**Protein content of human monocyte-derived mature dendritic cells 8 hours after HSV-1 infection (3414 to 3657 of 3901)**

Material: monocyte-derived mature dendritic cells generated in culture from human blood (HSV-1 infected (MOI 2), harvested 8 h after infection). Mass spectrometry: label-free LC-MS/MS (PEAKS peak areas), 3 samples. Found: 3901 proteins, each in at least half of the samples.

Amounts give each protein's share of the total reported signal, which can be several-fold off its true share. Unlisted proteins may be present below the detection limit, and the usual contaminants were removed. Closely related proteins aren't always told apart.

Reticulophagy regulator 2 (RETREG2): 6.8 ppm; Autophagy-related protein 2 homolog A (ATG2A): 6.8 ppm; Kynurenine formamidase (AFMID): 6.8 ppm, found in 2 of 3; ETS translocation variant 3 (ETV3): 6.8 ppm; RAC-beta serine/threonine-protein kinase (AKT2): 6.7 ppm, found in 2 of 3; Ubiquitin conjugation factor E4 B (UBE4B): 6.7 ppm, found in 2 of 3; Zinc finger CCCH domain-containing protein 15 (ZC3H15): 6.7 ppm; Phosphomevalonate kinase (PMVK): 6.7 ppm; VIP36-like protein (LMAN2L): 6.7 ppm; Gamma-adducin (ADD3): 6.7 ppm; UBAP1-MVB12-associated (UMA)-domain containing protein 1 (UMAD1): 6.7 ppm; Protein piccolo (PCLO): 6.6 ppm; Casein kinase I isoform alpha (CSNK1A1): 6.6 ppm; Large ribosomal subunit protein bL9m (MRPL9): 6.6 ppm; Signal transducer and activator of transcription 2 (STAT2): 6.6 ppm, found in 2 of 3; Sec1 family domain-containing protein 2 (SCFD2): 6.6 ppm; 5'-3' exoribonuclease 1 (XRN1): 6.6 ppm; E3 ubiquitin-protein ligase MIB1 (MIB1): 6.6 ppm; STAM-binding protein (STAMBP): 6.5 ppm; 39S ribosomal protein L3 mitochondrial (MRPL3): 6.5 ppm.
Oxidation resistance protein 1 (OXR1): 6.5 ppm; Uncharacterized protein KIAA2013 (KIAA2013): 6.5 ppm; Neurolysin, mitochondrial (NLN): 6.5 ppm, found in 2 of 3; Plasminogen receptor (KT) (PLGRKT): 6.5 ppm; E3 ubiquitin-protein ligase ZNRF2 (ZNRF2): 6.5 ppm, found in 2 of 3; BRCA2 and CDKN1A-interacting protein (BCCIP): 6.5 ppm; Proline-rich protein PRCC (PRCC): 6.5 ppm; Protein argonaute-1 (AGO1): 6.4 ppm; Cleavage and polyadenylation specificity factor subunit 2 (CPSF2): 6.4 ppm; Myotubularin (MTM1): 6.4 ppm; Malonate--CoA ligase ACSF3, mitochondrial (ACSF3): 6.4 ppm; Nischarin (NISCH): 6.4 ppm; Endoplasmic reticulum metallopeptidase 1 (ERMP1): 6.4 ppm, found in 2 of 3; Exosome complex component RRP40 (EXOSC3): 6.4 ppm; Ras-related protein Rab-22A (RAB22A): 6.4 ppm, found in 2 of 3; FAD-linked sulfhydryl oxidase ALR (GFER): 6.4 ppm; Nuclear pore complex protein Nup205 (NUP205): 6.3 ppm, found in 2 of 3; DmX-like protein 1 (DMXL1): 6.3 ppm; NADH-ubiquinone oxidoreductase chain 4 (MT-ND4): 6.3 ppm; Phosphatase and actin regulator (PHACTR2): 6.3 ppm.
Zinc finger protein 185 (ZNF185): 6.3 ppm; RNA helicase aquarius (AQR): 6.3 ppm; WAS protein family homolog 6 (WASH6P): 6.2 ppm, found in 2 of 3; Formin-binding protein 4 (FNBP4): 6.2 ppm; Transducin-like enhancer protein 1 (TLE1): 6.2 ppm; Rho guanine nucleotide exchange factor 18 (ARHGEF18): 6.2 ppm, found in 2 of 3; 60S ribosomal export protein NMD3 (NMD3): 6.1 ppm; Sorting nexin-15 (SNX15): 6.1 ppm, found in 2 of 3; Core-binding factor subunit beta (CBFB): 6.1 ppm; ADP-ribose pyrophosphatase, mitochondrial (NUDT9): 6.1 ppm, found in 2 of 3; Heat shock 70 kDa protein 14 (HSPA14): 6 ppm; Type 1 phosphatidylinositol 4,5-bisphosphate 4-phosphatase (PIP4P1): 6 ppm; Interleukin-18 (IL18): 6 ppm, found in 2 of 3; Regulator of nonsense transcripts 2 (UPF2): 6 ppm, found in 2 of 3; Glycogen phosphorylase, muscle form (PYGM): 6 ppm; Ribosome-releasing factor 2, mitochondrial (GFM2): 6 ppm, found in 2 of 3; Prostaglandin reductase 2 (PTGR2): 6 ppm; Protein CLEC16A (CLEC16A): 6 ppm; Serine/arginine-rich splicing factor 12 (SRSF12): 6 ppm, found in 2 of 3; ATPase family AAA domain-containing protein 3A (ATAD3A): 6 ppm.
Nucleoporin Nup37 (NUP37): 6 ppm; Polyribonucleotide nucleotidyltransferase 1, mitochondrial (PNPT1): 6 ppm; Liprin-beta-1 (PPFIBP1): 5.9 ppm; Vacuolar protein sorting-associated protein 8 homolog (VPS8): 5.9 ppm; Disabled homolog 2 (DAB2): 5.9 ppm, found in 2 of 3; Ubiquitin-conjugating enzyme E2 J1 (UBE2J1): 5.9 ppm; Apolipoprotein D (APOD): 5.9 ppm, found in 2 of 3; Polyamine-transporting ATPase 13A3 (ATP13A3): 5.9 ppm; Conserved oligomeric Golgi complex subunit 6 (COG6): 5.8 ppm; Exosome complex component 10 (EXOSC10): 5.8 ppm; Acetoacetyl-CoA synthetase (AACS): 5.8 ppm; Glycerol-3-phosphate acyltransferase 4 (GPAT4): 5.8 ppm, found in 2 of 3; Polymerase delta-interacting protein 2 (POLDIP2): 5.8 ppm; General transcription factor IIF subunit 1 (GTF2F1): 5.8 ppm; Monofunctional C1-tetrahydrofolate synthase, mitochondrial (MTHFD1L): 5.8 ppm; Runt-related transcription factor 3 (RUNX3): 5.8 ppm; La-related protein 4 (LARP4): 5.7 ppm; Acetyl-coenzyme A synthetase 2-like, mitochondrial (ACSS1): 5.7 ppm, found in 2 of 3; AP-4 complex subunit epsilon-1 (AP4E1): 5.7 ppm, found in 2 of 3; AP-5 complex subunit zeta-1 (AP5Z1): 5.7 ppm, found in 2 of 3.
UBX domain-containing protein 6 (UBXN6): 5.7 ppm; Autophagy-related protein 101 (ATG101): 5.7 ppm; Tubulin-specific chaperone C (TBCC): 5.7 ppm; Prolyl 3-hydroxylase 1 (P3H1): 5.7 ppm; Branched-chain-amino-acid aminotransferase, cytosolic (BCAT1): 5.7 ppm; EARP and GARP complex-interacting protein 1 (EIPR1): 5.7 ppm, found in 2 of 3; Homeobox protein cut-like 1 (CUX1): 5.6 ppm; Microfibrillar-associated protein 1 (MFAP1): 5.6 ppm; Docking protein 3 (DOK3): 5.6 ppm, found in 2 of 3; SWI/SNF-related matrix-associated actin-dependent regulator of chromatin subfamily A member 2 (SMARCA2): 5.6 ppm; Ran-binding protein 6 (RANBP6): 5.6 ppm, found in 2 of 3; Protein NEDD1 (NEDD1): 5.6 ppm; Plexin-C1 (PLXNC1): 5.6 ppm; E3 ubiquitin-protein ligase MYCBP2 (MYCBP2): 5.6 ppm, found in 2 of 3; Transcriptional repressor p66-beta (GATAD2B): 5.5 ppm; Cystatin-F (CST7): 5.5 ppm, found in 2 of 3; Conserved oligomeric Golgi complex subunit 1 (COG1): 5.5 ppm; Cartilage-associated protein (CRTAP): 5.5 ppm; E3 ubiquitin-protein ligase synoviolin (SYVN1): 5.4 ppm, found in 2 of 3; Thioredoxin-like protein 4A (TXNL4A): 5.4 ppm.
Mixed lineage kinase domain-like protein (MLKL): 5.4 ppm; Endonuclease domain-containing 1 protein (ENDOD1): 5.4 ppm, found in 2 of 3; E3 ubiquitin-protein ligase RBBP6 (RBBP6): 5.4 ppm; Kinesin light chain 2 (KLC2): 5.4 ppm; Phosphatidylinositol 4-kinase alpha (PI4KA): 5.4 ppm, found in 2 of 3; Leucine-rich repeat-containing protein 40 (LRRC40): 5.4 ppm; Phosphorylase b kinase regulatory subunit alpha, liver isoform (PHKA2): 5.4 ppm, found in 2 of 3; Mitogen-activated protein kinase-binding protein 1 (MAPKBP1): 5.3 ppm; Poly [ADP-ribose] polymerase 1 (PARP1): 5.3 ppm; WD repeat-containing protein 91 (WDR91): 5.3 ppm; Propionyl-CoA carboxylase alpha chain, mitochondrial (PCCA): 5.3 ppm; Integrator complex subunit 4 (INTS4): 5.3 ppm; Protein mono-ADP-ribosyltransferase PARP9 (PARP9): 5.3 ppm, found in 2 of 3; NudC domain-containing protein 3 (NUDCD3): 5.3 ppm; Interferon-induced protein with tetratricopeptide repeats 5 (IFIT5): 5.3 ppm, found in 2 of 3; Calcium-binding protein 39-like (CAB39L): 5.2 ppm; RNA-binding protein 33 (RBM33): 5.2 ppm; Tyrosine-protein kinase (MATK): 5.2 ppm; Serine racemase (SRR): 5.2 ppm; Spastin (SPAST): 5.2 ppm.
Translation initiation factor eIF-2B subunit delta (EIF2B4): 5.2 ppm; N-acylethanolamine-hydrolyzing acid amidase (NAAA): 5.2 ppm; Serine/threonine-protein kinase 11-interacting protein (STK11IP): 5.2 ppm; Arf-GAP with Rho-GAP domain, ANK repeat and PH domain-containing protein 2 (ARAP2): 5.2 ppm; Endothelin-converting enzyme 1 (ECE1): 5.1 ppm; Citramalyl-CoA lyase, mitochondrial (CLYBL): 5.1 ppm, found in 2 of 3; Isoaspartyl peptidase/L-asparaginase (ASRGL1): 5.1 ppm, found in 2 of 3; Interferon-induced helicase C domain-containing protein 1 (IFIH1): 5.1 ppm, found in 2 of 3; Lysine-specific demethylase 2B (KDM2B): 5.1 ppm; Dol-P-Man:Man(7)GlcNAc(2)-PP-Dol alpha-1,6-mannosyltransferase (ALG12): 5.1 ppm, found in 2 of 3; Large ribosomal subunit protein uL1m (MRPL1): 5.1 ppm; Kinesin-like protein KIF1B (KIF1B): 5.1 ppm, found in 2 of 3; Proteasome activator complex subunit 4 (PSME4): 5 ppm; WW domain-containing adapter protein with coiled-coil (WAC): 5 ppm; UDP-glucose:glycoprotein glucosyltransferase 2 (UGGT2): 5 ppm, found in 2 of 3; Arf-GAP with coiled-coil, ANK repeat and PH domain-containing protein 1 (ACAP1): 5 ppm, found in 2 of 3; ADP-ribosylation factor-binding protein GGA3 (GGA3): 5 ppm; Slit homolog 1 protein (SLIT1): 5 ppm, found in 2 of 3; DNA damage-binding protein 2 (DDB2): 5 ppm; General transcription factor IIE subunit 1 (GTF2E1): 5 ppm, found in 2 of 3.
BLOC-2 complex member HPS6 (HPS6): 5 ppm, found in 2 of 3; CWF19-like protein 1 (CWF19L1): 4.9 ppm, found in 2 of 3; Band 4.1-like protein 1 (EPB41L1): 4.9 ppm, found in 2 of 3; Protein arginine N-methyltransferase 9 (PRMT9): 4.9 ppm, found in 2 of 3; Ras-related protein Rab-8A (RAB8A): 4.9 ppm; Enhancer of mRNA-decapping protein 3 (EDC3): 4.9 ppm; CTTNBP2 N-terminal-like protein (CTTNBP2NL): 4.9 ppm; Nucleoporin NUP35 (NUP35): 4.9 ppm; Transcription initiation factor IIB (GTF2B): 4.9 ppm; Zinc finger protein 865 (ZNF865): 4.9 ppm; Dihydroxyacetone phosphate acyltransferase (GNPAT): 4.9 ppm; Mitotic-spindle organizing protein 2B (MZT2B): 4.9 ppm, found in 2 of 3; Protein yippee-like 5 (YPEL5): 4.9 ppm; Protein O-glucosyltransferase 3 (POGLUT3): 4.8 ppm; Arginine/serine-rich coiled-coil protein 2 (RSRC2): 4.8 ppm; Immunoglobulin lambda-like polypeptide 5 (IGLL5): 4.8 ppm, found in 2 of 3; Kinesin light chain 4 (KLC4): 4.8 ppm; Interferon regulatory factor 9 (IRF9): 4.8 ppm, found in 2 of 3; E3 ubiquitin-protein ligase TRIM38 (TRIM38): 4.8 ppm, found in 2 of 3; SCARB1 protein (SCARB1): 4.8 ppm, found in 2 of 3.
Pantothenate kinase 2, mitochondrial (PANK2): 4.8 ppm; Zinc finger CCCH-type antiviral protein 1 (ZC3HAV1): 4.8 ppm, found in 2 of 3; DENN domain-containing protein 1B (DENND1B): 4.8 ppm; Mitochondrial import inner membrane translocase subunit Tim10 B (TIMM10B): 4.8 ppm; Asparagine synthetase [glutamine-hydrolyzing] (ASNS): 4.7 ppm; 2-oxoisovalerate dehydrogenase subunit alpha, mitochondrial (BCKDHA): 4.7 ppm, found in 2 of 3; Death-inducer obliterator 1 (DIDO1): 4.7 ppm, found in 2 of 3; Serine/threonine-protein phosphatase 1 regulatory subunit 10 (PPP1R10): 4.7 ppm; RNA-binding protein 42 (RBM42): 4.6 ppm; Ubiquitin-conjugating enzyme E2 E1 (UBE2E1): 4.6 ppm, found in 2 of 3; Opioid growth factor receptor-like protein 1 (OGFRL1): 4.6 ppm; FAD synthase (FLAD1): 4.6 ppm; Thyroid receptor-interacting protein 11 (TRIP11): 4.6 ppm, found in 2 of 3; Fragile X mental retardation 1 isoform CRA_e (FMR1): 4.5 ppm; Cleavage stimulation factor subunit 2 tau variant (CSTF2T): 4.5 ppm; MAP/microtubule affinity-regulating kinase 3 (MARK3): 4.5 ppm, found in 2 of 3; Kanadaptin (SLC4A1AP): 4.5 ppm; Elongator complex protein 2 (ELP2): 4.5 ppm; Transport and Golgi organization protein 2 homolog (TANGO2): 4.5 ppm; Calmodulin-regulated spectrin-associated protein 1 (CAMSAP1): 4.5 ppm, found in 2 of 3.
Selenoprotein S (SELENOS): 4.5 ppm, found in 2 of 3; Transmembrane protein 245 (TMEM245): 4.5 ppm; Receptor expression-enhancing protein 3 (REEP3): 4.5 ppm, found in 2 of 3; REST corepressor 1 (RCOR1): 4.4 ppm, found in 2 of 3; Plasma alpha-L-fucosidase (FUCA2): 4.4 ppm, found in 2 of 3; Nesprin-3 (SYNE3): 4.4 ppm; tRNA (guanine-N(7)-)-methyltransferase non-catalytic subunit WDR4 (WDR4): 4.4 ppm, found in 2 of 3; RNA-binding protein 5 (RBM5): 4.4 ppm; Vacuolar fusion protein CCZ1 homolog B (CCZ1B): 4.4 ppm, found in 2 of 3; Mitochondrial potassium channel ATP-binding subunit (ABCB8): 4.4 ppm, found in 2 of 3; E3 ubiquitin-protein ligase TRIM33 (TRIM33): 4.4 ppm; RAB7A-interacting MON1-CCZ1 complex subunit 1 (RIMOC1): 4.4 ppm; RNA-binding protein with serine-rich domain 1 (RNPS1): 4.3 ppm; Autophagy-related protein 9A (ATG9A): 4.3 ppm; Runt-related transcription factor 1 (RUNX1): 4.3 ppm; Tumor necrosis factor receptor superfamily member 4 (TNFRSF4): 4.3 ppm, found in 2 of 3; Lymphocyte cytosolic protein 2 (LCP2): 4.3 ppm; Importin-11 (IPO11): 4.3 ppm, found in 2 of 3; Protein MON2 homolog (MON2): 4.3 ppm; Nuclear autoantigen Sp-100 (SP100): 4.2 ppm.
Myb-binding protein 1A (MYBBP1A): 4.2 ppm; Cohesin subunit SA-1 (STAG1): 4.2 ppm; COMM domain-containing protein 5 (COMMD5): 4.2 ppm, found in 2 of 3; Interferon-induced, double-stranded RNA-activated protein kinase (EIF2AK2): 4.2 ppm, found in 2 of 3; Putative WAS protein family homolog 3 (WASH3P): 4.2 ppm; Integrator complex subunit 7 (INTS7): 4.2 ppm, found in 2 of 3; Tetraspanin (TSPAN14): 4.2 ppm; Phosphatidylinositol 5-phosphate 4-kinase type-2 beta (PIP4K2B): 4.2 ppm; Ubiquitin-conjugating enzyme E2 S (UBE2S): 4.2 ppm, found in 2 of 3; Gem-associated protein 4 (GEMIN4): 4.2 ppm, found in 2 of 3; Protein FAM219B (FAM219B): 4.2 ppm; Triple functional domain protein (TRIO): 4.1 ppm; Cyclin-dependent kinase 9 (CDK9): 4.1 ppm, found in 2 of 3; Peptidyl-prolyl cis-trans isomerase (PPIE): 4.1 ppm, found in 2 of 3; Disco-interacting protein 2 homolog B (DIP2B): 4 ppm; Myotubularin-related protein 5 (SBF1): 4 ppm, found in 2 of 3; Leukocyte-associated immunoglobulin-like receptor 1 (LAIR1): 4 ppm, found in 2 of 3; Exosome complex component RRP41 (EXOSC4): 4 ppm; UPF0449 protein C19orf25 (C19orf25): 4 ppm, found in 2 of 3; Cytospin-A (SPECC1L): 3.9 ppm.
Ankyrin repeat and MYND domain-containing protein 2 (ANKMY2): 3.9 ppm, found in 2 of 3; G-patch domain and KOW motifs-containing protein (GPKOW): 3.9 ppm, found in 2 of 3; Mammalian ependymin-related protein 1 (EPDR1): 3.9 ppm, found in 2 of 3; Properdin (CFP): 3.9 ppm; Tight junction-associated protein 1 (TJAP1): 3.9 ppm, found in 2 of 3; Uncharacterized protein CXorf38 (CXorf38): 3.8 ppm, found in 2 of 3; TRAF2 and NCK-interacting protein kinase (TNIK): 3.8 ppm, found in 2 of 3; Tyrosine-protein kinase (Pe1Fe10): 3.8 ppm, found in 2 of 3; RNA-binding protein 6 (RBM6): 3.8 ppm, found in 2 of 3; Coiled-coil and C2 domain-containing protein 1B (CC2D1B): 3.8 ppm, found in 2 of 3; Ribosyldihydronicotinamide dehydrogenase [quinone] (NQO2): 3.7 ppm, found in 2 of 3; ATP-dependent RNA helicase DHX8 (DHX8): 3.7 ppm, found in 2 of 3; Non-lysosomal glucosylceramidase (GBA2): 3.7 ppm, found in 2 of 3; Tumor necrosis factor alpha-induced protein 3 (TNFAIP3): 3.7 ppm, found in 2 of 3; ABI gene family member 3 (ABI3): 3.7 ppm; Transcriptional repressor CTCF (CTCF): 3.7 ppm, found in 2 of 3; Tripartite terminase subunit 2 (TRM2) from Human herpesvirus 1: 3.7 ppm, found in 2 of 3; Retinol dehydrogenase 13 (RDH13): 3.7 ppm, found in 2 of 3; Casein kinase I isoform delta (CSNK1D): 3.7 ppm; Amine oxidase [flavin-containing] B (MAOB): 3.7 ppm, found in 2 of 3.
Sodium/hydrogen exchanger (SLC9A7): 3.7 ppm, found in 2 of 3; Mediator of RNA polymerase II transcription subunit 12 (TNRC11): 3.6 ppm, found in 2 of 3; Solute carrier family 38 member 10 (SLC38A10): 3.6 ppm; Nibrin (NBN): 3.6 ppm.